**Polar metabolites of the olfactory bulb in 92-week-old C57BL/6N mice (HILIC, negative ion mode)**

Olfactory bulbs were the first region removed from the brains of old male and female C57BL/6N mice after perfusion with saline. Polar metabolites were extracted and analysed by hydrophilic-interaction chromatography and negative-mode mass spectrometry. The olfactory bulb receives input from olfactory receptor neurons in the nose and is one of the few sites of continued neuron addition in the adult rodent brain.

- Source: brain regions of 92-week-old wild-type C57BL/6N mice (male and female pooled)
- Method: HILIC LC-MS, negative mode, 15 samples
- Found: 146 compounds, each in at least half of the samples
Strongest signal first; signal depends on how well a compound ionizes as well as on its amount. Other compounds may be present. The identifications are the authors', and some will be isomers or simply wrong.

| Rank | Name | Seen in |
| --- | --- | --- |
| 1 | Glutamic acid | 15/15 |
| 2 | Hypoxanthine | 15/15 |
| 3 | Inosine | 15/15 |
| 4 | myo-Inositol | 15/15 |
| 5 | Aspartic acid | 15/15 |
| 6 | Uridine | 15/15 |
| 7 | Pyroglutamic acid | 15/15 |
| 8 | N-Acetylaspartic acid | 15/15 |
| 9 | Inositol | 15/15 |
| 10 | Uracil | 15/15 |
| 11 | Adenine | 15/15 |
| 12 | gamma-Glutamylglutamic acid | 15/15 |
| 13 | Pyruvic acid | 15/15 |
| 14 | Guanosine | 15/15 |
| 15 | Arginine | 15/15 |
| 16 | 2-Hydroxyglutaric acid | 15/15 |
| 17 | Azelaic acid | 15/15 |
| 18 | Pimelic acid | 15/15 |
| 19 | 3'-AMP | 15/15 |
| 20 | Anserine | 15/15 |
| 21 | Hexose phosphate | 15/15 |
| 22 | Cystine | 15/15 |
| 23 | Allantoin | 15/15 |
| 24 | FA 22:6 | 15/15 |
| 25 | Glycerol 3-phosphate | 15/15 |
| 26 | gamma-Glutamylglutamine | 15/15 |
| 27 | Alanyl-Glutamic acid | 15/15 |
| 28 | 3-Methyladipic acid | 15/15 |
| 29 | 2-Hydroxyisobutyric acid | 15/15 |
| 30 | Glyceraldehyde | 15/15 |
| 31 | Adipic acid | 15/15 |
| 32 | Dehydroascorbic acid | 15/15 |
| 33 | UDP-N-acetylglucosamine | 15/15 |
| 34 | N-Acetylneuraminic acid | 15/15 |
| 35 | Histidine | 15/15 |
| 36 | Sebacic acid | 15/15 |
| 37 | Sorbitol | 15/15 |
| 38 | N-Acetylglucosamine 6-phosphate | 15/15 |
| 39 | Creatinine | 15/15 |
| 40 | Cystathionine | 15/15 |
| 41 | Suberic acid | 15/15 |
| 42 | Arabitol | 15/15 |
| 43 | UMP | 15/15 |
| 44 | 4-Ketopimelic acid | 15/15 |
| 45 | 4-Hydroxyphenyllactic acid | 15/15 |
| 46 | Phenylalanine | 15/15 |
| 47 | UDP-glucose | 15/15 |
| 48 | Undecanedioic acid | 15/15 |
| 49 | Guanine | 15/15 |
| 50 | Hexadecanedioic acid | 15/15 |
| 51 | Trehalose | 15/15 |
| 52 | Methionine sulfoxide | 15/15 |
| 53 | Orotic acid | 15/15 |
| 54 | Gly-Asp | 15/15 |
| 55 | Ala-Asp | 15/15 |
| 56 | Citramalic acid | 15/15 |
| 57 | 3-Hydroxyvaleric acid | 15/15 |
| 58 | Benzoic acid | 15/15 |
| 59 | Tetradecanedioic acid | 15/15 |
| 60 | 6-Hydroxycaproic acid | 15/15 |
| 61 | Norleucine | 15/15 |
| 62 | Ala-Thr | 15/15 |
| 63 | Fucose 1-phosphate | 15/15 |
| 64 | Propionic acid | 15/15 |
| 65 | 4-Hydroxybenzoic acid | 15/15 |
| 66 | Asp-Asp | 15/15 |
| 67 | Sorbose | 15/15 |
| 68 | 2-Hydroxystearic acid | 15/15 |
| 69 | Maleic acid | 15/15 |
| 70 | N-Acetylcarnosine | 15/15 |
| 71 | Thr-Ala | 15/15 |
| 72 | Dodecanedioic acid | 15/15 |
| 73 | 2'-Deoxyuridine | 15/15 |
| 74 | Octadecanedioic acid | 15/15 |
| 75 | Saccharopine | 15/15 |
| 76 | Pseudouridine | 15/15 |
| 77 | Cholesterol sulfate | 15/15 |
| 78 | Ser-Gly | 15/15 |
| 79 | Carnosine | 15/15 |
| 80 | Tryptophan | 15/15 |
| 81 | 10-Hydroxydecanoic acid | 15/15 |
| 82 | Benzyl acetate | 15/15 |
| 83 | S-Sulfocysteine | 15/15 |
| 84 | Thr-Asp | 15/15 |
| 85 | Cytidine | 15/15 |
| 86 | 3-Hydroxybenzyl alcohol | 15/15 |
| 87 | N6-Acetyllysine | 15/15 |
| 88 | Glucuronic acid | 15/15 |
| 89 | Hydroxypalmitic acid | 15/15 |
| 90 | Pro-Ser | 15/15 |
| 91 | 3-Hydroxydodecanoic acid | 15/15 |
| 92 | N-Acetylglucosaminylasparagine | 15/15 |
| 93 | N-Acetylgalactosaminitol | 15/15 |
| 94 | Ala-Ala | 15/15 |
| 95 | Arabinonic acid | 15/15 |
| 96 | Glu-Thr | 15/15 |
| 97 | Glyceric acid | 15/15 |
| 98 | Ser-Val | 15/15 |
| 99 | Mannose | 15/15 |
| 100 | Prostaglandin F2beta | 15/15 |
| 101 | Ascorbic acid | 15/15 |
| 102 | 2-Isopropylmalic acid | 15/15 |
| 103 | Hypotaurine | 15/15 |
| 104 | Thymidine | 15/15 |
| 105 | Traumatic acid | 15/15 |
| 106 | Dinorprostaglandin E1 | 15/15 |
| 107 | Phosphotyrosine | 15/15 |
| 108 | 12,13-EpOME | 15/15 |
| 109 | Val-Ser | 15/15 |
| 110 | Cysteic acid | 15/15 |
| 111 | Lactitol | 15/15 |
| 112 | Homovanillic acid | 15/15 |
| 113 | Ser-Thr | 15/15 |
| 114 | Valyl-Threonine | 15/15 |
| 115 | Cellobiose | 15/15 |
| 116 | Psicose | 15/15 |
| 117 | 3-Hydroxyphenylacetic acid | 15/15 |
| 118 | Val-Glu | 15/15 |
| 119 | Salicyl alcohol | 15/15 |
| 120 | N-Acetylhistidine | 15/15 |
| 121 | N-Acetylglutamic acid | 15/15 |
| 122 | Ethylmalonic acid | 15/15 |
| 123 | N-Acetylcysteine | 14/15 |
| 124 | Purine | 15/15 |
| 125 | Homogentisic acid | 15/15 |
| 126 | Ile-Leu | 15/15 |
| 127 | Oleic acid | 15/15 |
| 128 | 5-HETE | 15/15 |
| 129 | Palmitic acid | 15/15 |
| 130 | NAD+ | 15/15 |
| 131 | Glycyl-Valine | 15/15 |
| 132 | 2-Phosphoglyceric acid | 15/15 |
| 133 | 4-Hydroxy-6-methyl-2-pyrone | 15/15 |
| 134 | Mucic acid | 15/15 |
| 135 | ADP-ribose | 14/15 |
| 136 | Indoxyl sulfate | 15/15 |
| 137 | 9-HpODE | 15/15 |
| 138 | Methylcatechol | 15/15 |
| 139 | Ferulic acid | 15/15 |
| 140 | 13,14-Dihydro-15-keto-PGE2 | 15/15 |
| 141 | Leu-Gln | 15/15 |
| 142 | Valyl-Asparagine | 15/15 |
| 143 | gamma-Glutamyltyrosine | 13/15 |
| 144 | 5-Hydroxyisophthalic acid | 15/15 |
| 145 | N-Isobutyrylglycine | 15/15 |
| 146 | Hexanoylglycine | 15/15 |

Glutamate, hypoxanthine, inosine, myo-inositol and aspartate make up the top of the list. N-acetylaspartate and uridine rank relatively high. Carnosine, a dipeptide long known to be concentrated in olfactory receptor neurons and their terminals, is detected, although negative-mode signal does not directly reflect its amount.